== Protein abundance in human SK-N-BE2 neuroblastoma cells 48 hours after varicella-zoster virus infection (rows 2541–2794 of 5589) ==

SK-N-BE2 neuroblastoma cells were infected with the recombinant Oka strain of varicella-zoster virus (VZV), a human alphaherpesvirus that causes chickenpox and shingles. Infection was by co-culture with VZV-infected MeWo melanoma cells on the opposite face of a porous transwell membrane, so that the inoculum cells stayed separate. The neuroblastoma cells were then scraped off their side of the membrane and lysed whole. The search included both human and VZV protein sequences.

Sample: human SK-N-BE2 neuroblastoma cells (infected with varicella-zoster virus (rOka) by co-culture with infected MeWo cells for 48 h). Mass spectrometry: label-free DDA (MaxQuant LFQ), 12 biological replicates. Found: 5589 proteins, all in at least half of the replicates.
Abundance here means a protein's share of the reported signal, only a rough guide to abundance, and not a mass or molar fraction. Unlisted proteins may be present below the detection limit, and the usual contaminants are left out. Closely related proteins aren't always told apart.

2541. TRMT61A tRNA (adenine(58)-N(1))-methyltransferase catalytic subunit TRMT61A | 44 ppm
2542. TMX4 Thioredoxin-related transmembrane protein 4 | 44 ppm
2543. SPCS1 Signal peptidase complex subunit 1 | 44 ppm
2544. RABGAP1 Rab GTPase-activating protein 1 | 44 ppm
2545. CLK1 Dual specificity protein kinase CLK1 | 44 ppm
2546. FASTKD5 FAST kinase domain-containing protein 5, mitochondrial | 44 ppm
2547. NT5C3A Cytosolic 5'-nucleotidase 3A | 44 ppm
2548. CLTB Clathrin light chain B | 44 ppm
2549. CIT Citron Rho-interacting kinase | 43 ppm
2550. PIGS GPI-anchor transamidase component PIGS | 43 ppm
2551. PM20D2 Xaa-Arg dipeptidase | 43 ppm
2552. EMC2 ER membrane protein complex subunit 2 | 43 ppm
2553. PHAX Phosphorylated adapter RNA export protein | 43 ppm
2554. PRCP Lysosomal Pro-X carboxypeptidase | 43 ppm
2555. UBE4B Ubiquitin conjugation factor E4 B | 43 ppm
2556. SV2A Synaptic vesicle glycoprotein 2A | 43 ppm
2557. SCLY Selenocysteine lyase | 43 ppm
2558. PAXBP1 PAX3- and PAX7-binding protein 1 | 43 ppm
2559. SLC38A2 Sodium-coupled neutral amino acid symporter 2 | 43 ppm
2560. KAT7 Histone acetyltransferase KAT7 | 43 ppm
2561. YTHDF3 YTH domain-containing family protein 3 | 43 ppm
2562. RPUSD2 Pseudouridylate synthase RPUSD2 | 43 ppm
2563. YY1 Transcriptional repressor protein YY1 | 43 ppm
2564. MRPS5 Small ribosomal subunit protein uS5m | 43 ppm
2565. RNASEH2A Ribonuclease H2 subunit A | 43 ppm
2566. MTCH1 Mitochondrial carrier homolog 1 | 43 ppm
2567. ARID4B AT-rich interactive domain-containing protein 4B | 43 ppm
2568. FADS1 Acyl-CoA (8-3)-desaturase | 43 ppm
2569. SAP30 Histone deacetylase complex subunit SAP30 | 43 ppm
2570. BCL7A B-cell CLL/lymphoma 7 protein family member A | 43 ppm
2571. FAM136A Protein FAM136A | 43 ppm
2572. MGME1 Mitochondrial genome maintenance exonuclease 1 | 43 ppm
2573. CDC40 Pre-mRNA-processing factor 17 | 43 ppm
2574. DPP7 Dipeptidyl peptidase 2 | 43 ppm
2575. CPOX Oxygen-dependent coproporphyrinogen-III oxidase, mitochondrial | 43 ppm
2576. MPRIP Myosin phosphatase Rho-interacting protein | 43 ppm
2577. RRAS2 Ras-related protein R-Ras2 | 43 ppm
2578. STRN3 Striatin-3 | 43 ppm
2579. AUP1 Lipid droplet-regulating VLDL assembly factor AUP1 | 43 ppm
2580. ACOX1 Peroxisomal acyl-coenzyme A oxidase 1 | 43 ppm
2581. GCLM Glutamate--cysteine ligase regulatory subunit | 43 ppm
2582. ME1 NADP-dependent malic enzyme | 42 ppm
2583. PCF11 Pre-mRNA cleavage complex 2 protein Pcf11 | 42 ppm
2584. UBAP2 Ubiquitin-associated protein 2 | 42 ppm
2585. ARFIP1 Arfaptin-1 | 42 ppm
2586. IMP4 U3 small nucleolar ribonucleoprotein protein IMP4 | 42 ppm
2587. CD99 CD99 antigen | 42 ppm
2588. EXOC7 Exocyst complex component 7 | 42 ppm
2589. SLC2A1 Solute carrier family 2, facilitated glucose transporter member 1 | 42 ppm
2590. PSME3IP1 PSME3-interacting protein | 42 ppm
2591. MRPS25 Small ribosomal subunit protein mS25 | 42 ppm
2592. MIA2 Melanoma inhibitory activity protein 2 | 42 ppm
2593. PDGFRB Platelet-derived growth factor receptor beta | 42 ppm
2594. NIPSNAP2 Protein NipSnap homolog 2 | 42 ppm
2595. PCYOX1L Prenylcysteine oxidase 1-like | 42 ppm
2596. NDUFS5 NADH dehydrogenase [ubiquinone] iron-sulfur protein 5 | 42 ppm
2597. SEC16A Protein transport protein Sec16A | 42 ppm
2598. DUS3L tRNA-dihydrouridine(47) synthase [NAD(P)(+)]-like | 42 ppm
2599. GCLC Glutamate--cysteine ligase catalytic subunit | 42 ppm
2600. LDAH Lipid droplet-associated hydrolase | 42 ppm
2601. COASY Bifunctional coenzyme A synthase | 42 ppm
2602. DHX33 ATP-dependent RNA helicase DHX33 | 42 ppm
2603. SNX12 Sorting nexin-12 | 42 ppm
2604. SH3GLB1 Endophilin-B1 | 42 ppm
2605. LACTB2 Endoribonuclease LACTB2 | 42 ppm
2606. FKBP7 Peptidyl-prolyl cis-trans isomerase FKBP7 | 42 ppm
2607. KIDINS220 Kinase D-interacting substrate of 220 kDa | 42 ppm
2608. CIP2A Protein CIP2A | 42 ppm
2609. DPP9 Dipeptidyl peptidase 9 | 42 ppm
2610. PRRC2B Protein PRRC2B | 42 ppm
2611. TXNDC9 Thioredoxin domain-containing protein 9 | 42 ppm
2612. TOR1AIP2 Torsin-1A-interacting protein 2 | 42 ppm
2613. RAB39A Ras-related protein Rab-39A | 41 ppm
2614. MAP2K1 Dual specificity mitogen-activated protein kinase kinase 1 | 41 ppm
2615. TM9SF4 Transmembrane 9 superfamily member 4 | 41 ppm
2616. DDX31 ATP-dependent DNA helicase DDX31 | 41 ppm
2617. RIOK1 Serine/threonine-protein kinase RIO1 | 41 ppm
2618. MARK3 MAP/microtubule affinity-regulating kinase 3 | 41 ppm
2619. EMILIN1 EMILIN-1 | 41 ppm
2620. CTSC Dipeptidyl peptidase 1 | 41 ppm
2621. HSPBP1 Hsp70-binding protein 1 | 41 ppm
2622. LZIC Protein LZIC | 41 ppm
2623. DHX38 Pre-mRNA-splicing factor ATP-dependent RNA helicase PRP16 | 41 ppm
2624. GMFB Glia maturation factor beta | 41 ppm
2625. MRPL40 Large ribosomal subunit protein mL40 | 41 ppm
2626. SPTLC1 Serine palmitoyltransferase 1 | 41 ppm
2627. IMP3 U3 small nucleolar ribonucleoprotein protein IMP3 | 41 ppm
2628. GSK3B Glycogen synthase kinase-3 beta | 41 ppm
2629. CTNNA2 Catenin alpha-2 | 41 ppm
2630. P3H1 Prolyl 3-hydroxylase 1 | 41 ppm
2631. POLR2G DNA-directed RNA polymerase II subunit RPB7 | 41 ppm
2632. USP24 Ubiquitin carboxyl-terminal hydrolase 24 | 41 ppm
2633. EGLN1 Egl nine homolog 1 | 41 ppm
2634. STRN Striatin | 41 ppm
2635. MAD1L1 Mitotic spindle assembly checkpoint protein MAD1 | 41 ppm
2636. PGP Glycerol-3-phosphate phosphatase | 41 ppm
2637. ZMYND8 MYND-type zinc finger-containing chromatin reader ZMYND8 | 41 ppm
2638. ZEB1 Zinc finger E-box-binding homeobox 1 | 41 ppm
2639. FBXO22 F-box only protein 22 | 41 ppm
2640. AARS2 Alanine--tRNA ligase, mitochondrial | 41 ppm
2641. RBPJ Recombining binding protein suppressor of hairless | 41 ppm
2642. LRBA Lipopolysaccharide-responsive and beige-like anchor protein | 41 ppm
2643. LPIN1 Phosphatidate phosphatase LPIN1 | 41 ppm
2644. ARPC5 Actin-related protein 2/3 complex subunit 5 | 41 ppm
2645. LARP4B La-related protein 4B | 40 ppm
2646. EIF4G3 Eukaryotic translation initiation factor 4 gamma 3 | 40 ppm
2647. PFDN4 Prefoldin subunit 4 | 40 ppm
2648. EPB41L1 Band 4.1-like protein 1 | 40 ppm
2649. MYO9B Unconventional myosin-IXb | 40 ppm
2650. MSH3 DNA mismatch repair protein Msh3 | 40 ppm
2651. LSM14A Protein LSM14 homolog A | 40 ppm
2652. CAB39 Calcium-binding protein 39 | 40 ppm
2653. UBA5 Ubiquitin-like modifier-activating enzyme 5 | 40 ppm
2654. NDRG3 Protein NDRG3 | 40 ppm
2655. PRIM2 DNA primase large subunit | 40 ppm
2656. TMSB15A/TMSB15B Thymosin beta-15A | 40 ppm
2657. OXSR1 Serine/threonine-protein kinase OSR1 | 40 ppm
2658. ELMOD2 ELMO domain-containing protein 2 | 40 ppm
2659. BROX BRO1 domain-containing protein BROX | 40 ppm
2660. PPIE Peptidyl-prolyl cis-trans isomerase E | 40 ppm
2661. GINS3 DNA replication complex GINS protein PSF3 | 40 ppm
2662. SLC7A5 Large neutral amino acids transporter small subunit 1 | 40 ppm
2663. POLA2 DNA polymerase alpha subunit B | 40 ppm
2664. SEC24A Protein transport protein Sec24A | 40 ppm
2665. SORL1 Sortilin-related receptor | 40 ppm
2666. CUX1 Homeobox protein cut-like 1 | 40 ppm
2667. CNTFR Ciliary neurotrophic factor receptor subunit alpha | 40 ppm
2668. NDUFA2 NADH dehydrogenase [ubiquinone] 1 alpha subcomplex subunit 2 | 40 ppm
2669. HDGFL3 Hepatoma-derived growth factor-related protein 3 | 40 ppm
2670. ZNF598 E3 ubiquitin-protein ligase ZNF598 | 40 ppm
2671. STAU2 Double-stranded RNA-binding protein Staufen homolog 2 | 40 ppm
2672. EP400 E1A-binding protein p400 | 40 ppm
2673. POLR1E DNA-directed RNA polymerase I subunit RPA49 | 40 ppm
2674. WAC WW domain-containing adapter protein with coiled-coil | 39 ppm
2675. PTDSS1 Phosphatidylserine synthase 1 | 39 ppm
2676. PHPT1 14 kDa phosphohistidine phosphatase | 39 ppm
2677. TIMM50 Mitochondrial import inner membrane translocase subunit TIM50 | 39 ppm
2678. CDIPT CDP-diacylglycerol--inositol 3-phosphatidyltransferase | 39 ppm
2679. WDR44 WD repeat-containing protein 44 | 39 ppm
2680. DLG1 Disks large homolog 1 | 39 ppm
2681. ADPRS ADP-ribosylhydrolase ARH3 | 39 ppm
2682. CHMP5 Charged multivesicular body protein 5 | 39 ppm
2683. FOXK2 Forkhead box protein K2 | 39 ppm
2684. COQ9 Ubiquinone biosynthesis protein COQ9, mitochondrial | 39 ppm
2685. TAOK1 Serine/threonine-protein kinase TAO1 | 39 ppm
2686. RABL6 Rab-like protein 6 | 39 ppm
2687. PRKAR2A cAMP-dependent protein kinase type II-alpha regulatory subunit | 39 ppm
2688. OGFR Opioid growth factor receptor | 39 ppm
2689. BCS1L Mitochondrial chaperone BCS1 | 39 ppm
2690. TXNRD2 Thioredoxin reductase 2, mitochondrial | 39 ppm
2691. DCX Neuronal migration protein doublecortin | 39 ppm
2692. FLYWCH2 FLYWCH family member 2 | 39 ppm
2693. EHMT2 Histone-lysine N-methyltransferase EHMT2 | 39 ppm
2694. COQ5 2-methoxy-6-polyprenyl-1,4-benzoquinol methylase, mitochondrial | 39 ppm
2695. ATP6V1G1 V-type proton ATPase subunit G 1 | 39 ppm
2696. CAST Calpastatin | 39 ppm
2697. TUBB4A Tubulin beta-4A chain | 39 ppm
2698. UBE2Z Ubiquitin-conjugating enzyme E2 Z | 39 ppm
2699. ATP6V0D1 V-type proton ATPase subunit d 1 | 38 ppm
2700. PROX1 Prospero homeobox protein 1 | 38 ppm
2701. ARF6 ADP-ribosylation factor 6 | 38 ppm
2702. ASF1A Histone chaperone ASF1A | 38 ppm
2703. MARCHF5 E3 ubiquitin-protein ligase MARCHF5 | 38 ppm
2704. CSTF2T Cleavage stimulation factor subunit 2 tau variant | 38 ppm
2705. DRAP1 Dr1-associated corepressor | 38 ppm
2706. ADO 2-aminoethanethiol dioxygenase | 38 ppm
2707. YEATS4 YEATS domain-containing protein 4 | 38 ppm
2708. CTDSPL2 CTD small phosphatase-like protein 2 | 38 ppm
2709. NSD2 Histone-lysine N-methyltransferase NSD2 | 38 ppm
2710. SLC25A12 Electrogenic aspartate/glutamate antiporter SLC25A12, mitochondrial | 38 ppm
2711. SIGMAR1 Sigma non-opioid intracellular receptor 1 | 38 ppm
2712. NRCAM Neuronal cell adhesion molecule | 38 ppm
2713. SDE2 Splicing regulator SDE2 | 38 ppm
2714. PPFIA1 Liprin-alpha-1 | 38 ppm
2715. GAK Cyclin-G-associated kinase | 38 ppm
2716. INTS2 Integrator complex subunit 2 | 38 ppm
2717. CCDC59 Thyroid transcription factor 1-associated protein 26 | 38 ppm
2718. MRPL48 Large ribosomal subunit protein mL48 | 38 ppm
2719. SCPEP1 Retinoid-inducible serine carboxypeptidase | 38 ppm
2720. HMMR Hyaluronan mediated motility receptor | 38 ppm
2721. CAPN1 Calpain-1 catalytic subunit | 38 ppm
2722. TMX3 Protein disulfide-isomerase TMX3 | 38 ppm
2723. PPWD1 Peptidylprolyl isomerase domain and WD repeat-containing protein 1 | 38 ppm
2724. BAX Apoptosis regulator BAX | 38 ppm
2725. GTPBP10 GTP-binding protein 10 | 37 ppm
2726. LRPAP1 Alpha-2-macroglobulin receptor-associated protein | 37 ppm
2727. ISL1 Insulin gene enhancer protein ISL-1 | 37 ppm
2728. ASPH Aspartyl/asparaginyl beta-hydroxylase | 37 ppm
2729. BCKDHA 2-oxoisovalerate dehydrogenase subunit alpha, mitochondrial | 37 ppm
2730. TMEM41B Transmembrane protein 41B | 37 ppm
2731. WASL Actin nucleation-promoting factor WASL | 37 ppm
2732. TBC1D15 TBC1 domain family member 15 | 37 ppm
2733. TOPBP1 DNA topoisomerase 2-binding protein 1 | 37 ppm
2734. PCBD1 Pterin-4-alpha-carbinolamine dehydratase | 37 ppm
2735. EXOC5 Exocyst complex component 5 | 37 ppm
2736. DDR2 Discoidin domain-containing receptor 2 | 37 ppm
2737. NDUFA12 NADH dehydrogenase [ubiquinone] 1 alpha subcomplex subunit 12 | 37 ppm
2738. MRPS18A Large ribosomal subunit protein mL66 | 37 ppm
2739. AP2A1 AP-2 complex subunit alpha-1 | 37 ppm
2740. ERAL1 GTPase Era, mitochondrial | 37 ppm
2741. PSMD10 26S proteasome non-ATPase regulatory subunit 10 | 37 ppm
2742. PRPSAP1 Phosphoribosyl pyrophosphate synthase-associated protein 1 | 37 ppm
2743. BMI1 Polycomb complex protein BMI-1 | 37 ppm
2744. MBNL1 Muscleblind-like protein 1 | 37 ppm
2745. DNAJC6 Auxilin | 37 ppm
2746. ZNF830 Zinc finger protein 830 | 37 ppm
2747. POLD2 DNA polymerase delta subunit 2 | 37 ppm
2748. SAAL1 Protein SAAL1 | 37 ppm
2749. GABPA GA-binding protein alpha chain | 37 ppm
2750. CHN1 N-chimaerin | 37 ppm
2751. MON2 Protein MON2 homolog | 37 ppm
2752. ERGIC1 Endoplasmic reticulum-Golgi intermediate compartment protein 1 | 37 ppm
2753. GNAQ Guanine nucleotide-binding protein G(q) subunit alpha | 37 ppm
2754. PDPR Pyruvate dehydrogenase phosphatase regulatory subunit, mitochondrial | 37 ppm
2755. MINPP1 Multiple inositol polyphosphate phosphatase 1 | 36 ppm
2756. PITPNA Phosphatidylinositol transfer protein alpha isoform | 36 ppm
2757. CCNB2 G2/mitotic-specific cyclin-B2 | 36 ppm
2758. USP36 Ubiquitin carboxyl-terminal hydrolase 36 | 36 ppm
2759. LIMS1 LIM and senescent cell antigen-like-containing domain protein 1 | 36 ppm
2760. TP53I11 Tumor protein p53-inducible protein 11 | 36 ppm
2761. CD2BP2 CD2 antigen cytoplasmic tail-binding protein 2 | 36 ppm
2762. RBM33 RNA-binding protein 33 | 36 ppm
2763. DENND4C DENN domain-containing protein 4C | 36 ppm
2764. MEIS2 Homeobox protein Meis2 | 36 ppm
2765. ACADSB Short/branched chain specific acyl-CoA dehydrogenase, mitochondrial | 36 ppm
2766. ZC3HC1 Zinc finger C3HC-type protein 1 | 36 ppm
2767. HOOK3 Protein Hook homolog 3 | 36 ppm
2768. GAMT Guanidinoacetate N-methyltransferase | 36 ppm
2769. IDI1 Isopentenyl-diphosphate Delta-isomerase 1 | 36 ppm
2770. NCBP2 Nuclear cap-binding protein subunit 2 | 36 ppm
2771. ABLIM1 Actin-binding LIM protein 1 | 36 ppm
2772. FASTKD2 FAST kinase domain-containing protein 2, mitochondrial | 36 ppm
2773. CFDP1 Craniofacial development protein 1 | 36 ppm
2774. DYNLT1 Dynein light chain Tctex-type 1 | 36 ppm
2775. GNL3L Guanine nucleotide-binding protein-like 3-like protein | 36 ppm
2776. HTATSF1 17S U2 SnRNP complex component HTATSF1 | 36 ppm
2777. MTPAP Poly(A) RNA polymerase, mitochondrial | 36 ppm
2778. GADD45GIP1 Large ribosomal subunit protein mL64 | 36 ppm
2779. SYP Synaptophysin | 36 ppm
2780. PPIG Peptidyl-prolyl cis-trans isomerase G | 36 ppm
2781. CHD2 Chromodomain-helicase-DNA-binding protein 2 | 36 ppm
2782. TIMMDC1 Complex I assembly factor TIMMDC1, mitochondrial | 36 ppm
2783. GALK1 Galactokinase | 36 ppm
2784. NFU1 NFU1 iron-sulfur cluster scaffold homolog, mitochondrial | 36 ppm
2785. ORF15 Membrane protein UL43 homolog from Varicella-zoster virus | 36 ppm
2786. ACOT13 Acyl-coenzyme A thioesterase 13 | 36 ppm
2787. HSPA13 Heat shock 70 kDa protein 13 | 36 ppm
2788. SARS2 Serine--tRNA ligase, mitochondrial | 36 ppm
2789. CKS2 Cyclin-dependent kinases regulatory subunit 2 | 36 ppm
2790. HMG20A High mobility group protein 20A | 36 ppm
2791. ARHGEF12 Rho guanine nucleotide exchange factor 12 | 35 ppm
2792. CROCC Rootletin | 35 ppm
2793. BUD13 BUD13 homolog | 35 ppm
2794. PBDC1 Protein PBDC1 | 35 ppm